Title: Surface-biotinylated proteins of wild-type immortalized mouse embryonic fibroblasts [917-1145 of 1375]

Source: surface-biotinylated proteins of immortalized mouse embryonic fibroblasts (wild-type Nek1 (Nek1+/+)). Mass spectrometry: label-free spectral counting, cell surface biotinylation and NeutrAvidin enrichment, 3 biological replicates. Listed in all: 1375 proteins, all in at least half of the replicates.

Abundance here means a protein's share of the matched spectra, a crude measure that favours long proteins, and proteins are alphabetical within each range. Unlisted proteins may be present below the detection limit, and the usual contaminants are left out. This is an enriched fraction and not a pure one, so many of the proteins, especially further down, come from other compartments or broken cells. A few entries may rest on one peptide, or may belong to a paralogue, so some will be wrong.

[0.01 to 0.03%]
gene	protein_name	known_location
Aatf	Protein AATF	nucleus and nucleolus
Acot8	Acyl-coenzyme A thioesterase 8	peroxisome
Adgre5	Adhesion G protein-coupled receptor E5	cell membrane and secreted
Adss2	Adenylosuccinate synthetase isozyme 2	cytoplasm and mitochondrion
Ahctf1	Protein ELYS	chromosome and centromere
Ahcyl1	S-adenosylhomocysteine hydrolase-like protein 1	endoplasmic reticulum and cytoplasm
Aimp2	Aminoacyl tRNA synthase complex-interacting multifunctional protein 2	cytoplasm and cytosol
Akr1a1	Aldo-keto reductase family 1 member A1	cytoplasm and cytosol
Aldh1l2	Mitochondrial 10-formyltetrahydrofolate dehydrogenase	mitochondrion
Ap1g1	AP-1 complex subunit gamma-1	Golgi and cytoplasmic vesicle
Apobr	Apolipoprotein B receptor	cell membrane
Arpc3	Actin-related protein 2/3 complex subunit 3	cytoplasm and cytoskeleton
Atl2	Atlastin-2	endoplasmic reticulum
Aurkb	Aurora kinase B	nucleus and chromosome
Babam2	BRISC and BRCA1-A complex member 2	cytoplasm and nucleus
Bag2	BAG family molecular chaperone regulator 2	
Banf1	Barrier-to-autointegration factor	nucleus and chromosome
Btaf1	B-TFIID TATA-box-binding protein-associated factor 1	
Cap1	Adenylyl cyclase-associated protein 1	cell membrane
Capn2	Calpain-2 catalytic subunit	cytoplasm and cell membrane
Cars1	Cysteine--tRNA ligase, cytoplasmic	cytoplasm
Ccdc22	Coiled-coil domain-containing protein 22	endosome and cytoplasm
Cd44	CD44 antigen	cell membrane and cell projection
Cdh11	Cadherin-11	cell membrane
Cdk11b	Cyclin-dependent kinase 11B	
Cdk2	Cyclin-dependent kinase 2	cytoplasm and cytoskeleton
Cdk3	Cyclin-dependent kinase 3	
Chaf1a	Chromatin assembly factor 1 subunit A	nucleus
Clpx	ATP-dependent clpX-like chaperone, mitochondrial	mitochondrion
Col4a2	Collagen alpha-2(IV) chain	secreted and extracellular space
Coro1b	Coronin-1B	cytoplasm and cytoskeleton
Cox4i1	Cytochrome c oxidase subunit 4 isoform 1, mitochondrial	mitochondrion
Cpne6	Copine-6	cytoplasm and cell membrane
Cpne8	Copine-8	
Crkl	Crk-like protein	
Cttn	Src substrate cortactin	cytoplasm and cytoskeleton
Cul1	Cullin-1	
Cux1	Protein CASP	Golgi
Cyfip2	Cytoplasmic FMR1-interacting protein 2	cytoplasm and nucleus
Dab2	Disabled homolog 2	cytoplasmic vesicle and clathrin-coated vesicle membrane
Dcaf7	DDB1- and CUL4-associated factor 7	cytoplasm and nucleus
Ddr2	Discoidin domain-containing receptor 2	cell membrane
Ddx19a	ATP-dependent RNA helicase DDX19A	cytoplasm and nucleus
Dhx30	ATP-dependent RNA helicase DHX30	cytoplasm and mitochondrion
Dynlrb1	Dynein light chain roadblock-type 1	cytoplasm and cytoskeleton
Eci1	Enoyl-CoA delta isomerase 1, mitochondrial	mitochondrion
Eci2	Enoyl-CoA delta isomerase 2	mitochondrion and peroxisome
Egfr	Epidermal growth factor receptor	cell membrane and endoplasmic reticulum
Eif2b4	Translation initiation factor eIF2B subunit delta	cytoplasm and cytosol
Eif2s3y	Eukaryotic translation initiation factor 2 subunit 3, Y-linked	
Eif3g	Eukaryotic translation initiation factor 3 subunit G	cytoplasm and nucleus
Eif3k	Eukaryotic translation initiation factor 3 subunit K	nucleus and cytoplasm
Ephx1	Epoxide hydrolase 1	microsome membrane and endoplasmic reticulum
Fbxo30	F-box only protein 30	
Fbxw8	F-box/WD repeat-containing protein 8	cytoplasm and perinuclear region
Fen1	Flap endonuclease 1	
Fkbp11	Peptidyl-prolyl cis-trans isomerase FKBP11	membrane
Fmr1	Fragile X messenger ribonucleoprotein 1	cytoplasm and cytoplasmic ribonucleoprotein granule
G3bp2	Ras GTPase-activating protein-binding protein 2	cytoplasm and stress granule
Gbf1	Golgi-specific brefeldin A-resistance guanine nucleotide exchange factor 1	Golgi and endoplasmic reticulum
Get4	Golgi to ER traffic protein 4 homolog	cytoplasm and cytosol
Gnl3l	Guanine nucleotide-binding protein-like 3-like protein	nucleus and nucleolus
Gnpat	Dihydroxyacetone phosphate acyltransferase	peroxisome
Gpi	Glucose-6-phosphate isomerase	cytoplasm and secreted
Grpel1	GrpE protein homolog 1, mitochondrial	mitochondrion
Grwd1	Glutamate-rich WD repeat-containing protein 1	nucleus and nucleolus
Gspt1	Eukaryotic peptide chain release factor GTP-binding subunit ERF3A	
Gsr	Glutathione reductase, mitochondrial	mitochondrion and cytoplasm
Gss	Glutathione synthetase	
Gtf2b	Transcription initiation factor IIB	nucleus and chromosome
Gtf2e1	General transcription factor IIE subunit 1	nucleus
H6pd	GDH/6PGL endoplasmic bifunctional protein	endoplasmic reticulum
Hars2	Histidine--tRNA ligase, mitochondrial	mitochondrion
Hdac1	Histone deacetylase 1	nucleus
Heatr1	HEAT repeat containing 1	
Heatr3	HEAT repeat-containing protein 3	
Hip1	Huntingtin-interacting protein 1	cytoplasm and nucleus
Hip1r	Huntingtin-interacting protein 1-related protein	cytoplasm and perinuclear region
Hmgcl	Hydroxymethylglutaryl-CoA lyase, mitochondrial	mitochondrion and peroxisome
Hnrnpll	Heterogeneous nuclear ribonucleoprotein L-like	
Hnrnpr	Heterogeneous nuclear ribonucleoprotein Q	
Hnrnpul2	Heterogeneous nuclear ribonucleoprotein U-like protein 2	nucleus
Hspa14	Heat shock 70 kDa protein 14	cytoplasm and cytosol
Hspa4l	Heat shock 70 kDa protein 4L	cytoplasm and nucleus
Ints7	Integrator complex subunit 7	nucleus and chromosome
Irf2bpl	Probable E3 ubiquitin-protein ligase IRF2BPL	nucleus
Kdm3b	Lysine-specific demethylase 3B	nucleus
Kif15	Kinesin-like protein KIF15	cytoplasm and cytoskeleton
Kif5c	Kinesin heavy chain isoform 5C	cytoplasm and cytoskeleton
Lmnb2	Lamin-B2	nucleus
Lrrfip1	Leucine-rich repeat flightless-interacting protein 1	nucleus and cytoplasm
Lsm2	U6 snRNA-associated Sm-like protein LSm2	nucleus
Lsm4	U6 snRNA-associated Sm-like protein LSm4	nucleus
Luc7l	Putative RNA-binding protein Luc7-like 1	
Map1s	Microtubule-associated protein 1S	nucleus and cytoplasm
Mcam	Cell surface glycoprotein MUC18	membrane
Met	Hepatocyte growth factor receptor	membrane
Metap2	Methionine aminopeptidase 2	cytoplasm
Mfge8	Lactadherin	membrane and secreted
Mrpl41	Large ribosomal subunit protein mL41	mitochondrion
Mrps27	Small ribosomal subunit protein mS27	cytoplasm and mitochondrion
Mta1	Metastasis-associated protein MTA1	nucleus and cytoplasm
Myo6	Unconventional myosin-VI	Golgi and nucleus
Naa40	N-alpha-acetyltransferase 40	cytoplasm and nucleus
Naalad2	N-acetylated-alpha-linked acidic dipeptidase 2	cell membrane
Ncam1	Neural cell adhesion molecule 1	cell membrane
Ncapd2	Condensin complex subunit 1	nucleus and cytoplasm
Ncapg	Ncapg protein	
Ncor2	Nuclear receptor corepressor 2	nucleus
Ndufa4	Cytochrome c oxidase subunit NDUFA4	mitochondrion
Nfic	Nuclear factor 1 C-type	nucleus
Nmt1	Glycylpeptide N-tetradecanoyltransferase 1	cytoplasm and cytosol
Nrp1	Neuropilin-1	mitochondrion and cell membrane
Nsfl1c	NSFL1 cofactor p47	nucleus and Golgi
Nup160	Nuclear pore complex protein Nup160	nucleus and nuclear pore complex
Nup50	Nuclear pore complex protein Nup50	nucleus and nuclear pore complex
Oga	Protein O-GlcNAcase	cytoplasm and nucleus
Oxct1	Succinyl-CoA:3-ketoacid coenzyme A transferase 1, mitochondrial	mitochondrion
Pabpc4	Polyadenylate-binding protein	
Pak2	Serine/threonine-protein kinase PAK 2	cytoplasm and nucleus
Parn	Poly(A)-specific ribonuclease PARN	nucleus and cytoplasm
Pbdc1	Protein PBDC1	
Pcbp1	Poly(rC)-binding protein 1	nucleus and cytoplasm
Pcbp3	Poly(rC)-binding protein 3	cytoplasm
Pcmt1	Protein-L-isoaspartate(D-aspartate) O-methyltransferase	cytoplasm and cytosol
Pds5a	Sister chromatid cohesion protein PDS5 homolog A	nucleus
Pgd	6-phosphogluconate dehydrogenase, decarboxylating	cytoplasm
Pin4	Peptidyl-prolyl cis-trans isomerase NIMA-interacting 4	nucleus and nucleolus
Plod1	Procollagen-lysine,2-oxoglutarate 5-dioxygenase 1	rough endoplasmic reticulum membrane
Pls1	Plastin-1	cytoplasm and cell projection
Poglut1	Protein O-glucosyltransferase 1	endoplasmic reticulum
Poglut3	Protein O-glucosyltransferase 3	endoplasmic reticulum
Pole	DNA polymerase epsilon catalytic subunit A	nucleus
Polr2a	DNA-directed RNA polymerase II subunit RPB1	nucleus and cytoplasm
Ppid	Peptidyl-prolyl cis-trans isomerase D	cytoplasm and nucleus
Ppp1r18	Phostensin	cytoplasm and cytoskeleton
Ppp4r3a	Serine/threonine-protein phosphatase 4 regulatory subunit 3A	cytoplasm and cytoskeleton
Prkaa1	5'-AMP-activated protein kinase catalytic subunit alpha-1	cytoplasm and nucleus
Prkar2b	cAMP-dependent protein kinase type II-beta regulatory subunit	cytoplasm and cell membrane
Prrc1	Protein PRRC1	Golgi and cytoplasm
Psip1	PC4 and SFRS1-interacting protein	nucleus
Psma3	Proteasome subunit alpha type-3	cytoplasm and nucleus
Psma4	Proteasome subunit alpha type-4	cytoplasm and nucleus
Psmb3	Proteasome subunit beta type-3	cytoplasm and nucleus
Psmb5	Proteasome subunit beta type-5	cytoplasm and nucleus
Psmb6	Proteasome subunit beta type-6	cytoplasm and nucleus
Psmd12	26S proteasome non-ATPase regulatory subunit 12	
Psmd9	26S proteasome non-ATPase regulatory subunit 9	
Ptges2	Prostaglandin E synthase 2	Golgi and nucleus
Purb	Transcriptional regulator protein Pur-beta	nucleus
Pvr	Poliovirus receptor	
Pwp2	Periodic tryptophan protein 2 homolog	nucleus and nucleolus
Rab21	Ras-related protein Rab-21	endoplasmic reticulum and Golgi
Rab5b	Ras-related protein Rab-5B	cell membrane and early endosome membrane
Rad50	DNA repair protein RAD50	nucleus and chromosome
Rasa1	RAS p21 protein activator 1	
Rbmx	RNA-binding motif protein, X chromosome	nucleus
Rnf213	E3 ubiquitin-protein ligase RNF213	cytoplasm and cytosol
Rpa3	Replication protein A 14 kDa subunit	nucleus
Rpl15	Large ribosomal subunit protein eL15	cytoplasm
Rpp30	Ribonuclease P protein subunit p30	nucleus and nucleolus
Rps12	Small ribosomal subunit protein eS12	nucleus and nucleolus
Rps29	Small ribosomal subunit protein uS14	cytoplasm and cytosol
Rrm2b	Ribonucleoside-diphosphate reductase subunit M2 B	cytoplasm and nucleus
Rufy1	RUN and FYVE domain-containing protein 1	early endosome membrane
S100a10	Protein S100-A10	
Sarnp	SAP domain-containing ribonucleoprotein	nucleus
Sbno1	Protein strawberry notch homolog 1	nucleus
Sccpdh	Saccharopine dehydrogenase-like oxidoreductase	
Selenof	Selenoprotein F	endoplasmic reticulum
Serpinb6	Serpin B6	cytoplasm
Sf3a3	Splicing factor 3A subunit 3	nucleus
Sh3bgrl	Adapter Sh3bgrl	cytoplasm and cytosol
Slc25a1	Tricarboxylate transport protein, mitochondrial	mitochondrion
Smarca4	SWI/SNF-related matrix-associated actin-dependent regulator of chromatin subfamily A member 4	nucleus
Smarca5	SWI/SNF-related matrix-associated actin-dependent regulator of chromatin subfamily A member 5	nucleus and chromosome
Snrnp70	U1 small nuclear ribonucleoprotein 70 kDa	nucleus and nucleoplasm
Snrpd1	Small nuclear ribonucleoprotein Sm D1	cytoplasm and cytosol
Snrpd2	Small nuclear ribonucleoprotein Sm D2	cytoplasm and cytosol
Sntb2	Beta-2-syntrophin	membrane and cytoplasmic vesicle
Sorbs3	Vinexin	cell junction and focal adhesion
Sqstm1	Sequestosome-1	cytoplasmic vesicle and autophagosome
Src	Proto-oncogene tyrosine-protein kinase Src	cell membrane and mitochondrion
Srp68	Signal recognition particle subunit SRP68	cytoplasm and nucleus
Srpk1	SRSF protein kinase 1	cytoplasm and nucleus
Stim1	Stromal interaction molecule 1	cell membrane and endoplasmic reticulum
Strip1	Striatin-interacting protein 1	cytoplasm
Strn	Striatin	cytoplasm and membrane
Strn3	Striatin-3	cytoplasm and membrane
Stx5	Syntaxin-5	endoplasmic reticulum and Golgi
Tanc1	Protein TANC1	postsynaptic density
Tent4b	Terminal nucleotidyltransferase 4B	nucleus and nucleolus
Tgfb1i1	Transforming growth factor beta-1-induced transcript 1 protein	cell junction and focal adhesion
Thada	tRNA (32-2'-O)-methyltransferase regulator THADA	
Thrap3	Thyroid hormone receptor-associated protein 3	nucleus and nucleoplasm
Timm23	Mitochondrial import inner membrane translocase subunit Tim23	mitochondrion
Timm50	Mitochondrial import inner membrane translocase subunit TIM50	mitochondrion
Tmed10	Transmembrane emp24 domain-containing protein 10	endoplasmic reticulum and Golgi
Tmlhe	Trimethyllysine dioxygenase, mitochondrial	mitochondrion
Trio	Triple functional domain protein	cytoplasm and cell projection
Tsen34	tRNA-splicing endonuclease subunit Sen34	nucleus and nucleolus
U2af1	Splicing factor U2AF 35 kDa subunit	nucleus
Uaca	Uveal autoantigen with coiled-coil domains and ankyrin repeats	nucleus and cytoplasm
Ube3c	Ubiquitin-protein ligase E3C	
Unc45a	Protein unc-45 homolog A	cytoplasm and perinuclear region
Uso1	General vesicular transport factor p115	cytoplasm and cytosol
Usp47	Ubiquitin carboxyl-terminal hydrolase 47	cytoplasm
Utp20	Small subunit processome component 20 homolog	nucleus and nucleolus
Xpnpep1	Xaa-Pro aminopeptidase 1	cytoplasm and cytosol
Yap1	Transcriptional coactivator YAP1	cytoplasm and nucleus
Ythdf3	YTH domain-containing family protein 3	cytoplasm and cytosol
Ywhae	14-3-3 protein epsilon	nucleus and cytoplasm
Zyx	Zyxin	cytoplasm and cytoskeleton

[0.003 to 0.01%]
gene_name	name	known_location
Ankle2	Ankyrin repeat and LEM domain-containing protein 2	endoplasmic reticulum
Arf5	ADP-ribosylation factor 5	Golgi and cytoplasm
Cstf2	Cleavage stimulation factor subunit 2	nucleus
Echs1	Enoyl-CoA hydratase, mitochondrial	mitochondrion
Ehmt2	Histone-lysine N-methyltransferase EHMT2	nucleus and chromosome
Eps15l1	Epidermal growth factor receptor substrate 15-like 1	cell membrane and nucleus
Fads3	Fatty acid desaturase 3	endoplasmic reticulum
Hmgb2	High mobility group protein B2	nucleus and chromosome
Kif23	Kinesin-like protein KIF23	nucleus and cytoplasm
Mrpl40	Large ribosomal subunit protein mL40	mitochondrion
Myo18a	Unconventional myosin-XVIIIa	Golgi and cytoplasm
Naa25	N-alpha-acetyltransferase 25, NatB auxiliary subunit	cytoplasm
Ppp2r5d	Protein phosphatase 2, regulatory subunit B (B56), delta isoform	
Psmd13	26S proteasome non-ATPase regulatory subunit 13	
Rpl17	Large ribosomal subunit protein uL22	cytoplasm
Yars1	Tyrosine--tRNA ligase, cytoplasmic	cytoplasm and nucleus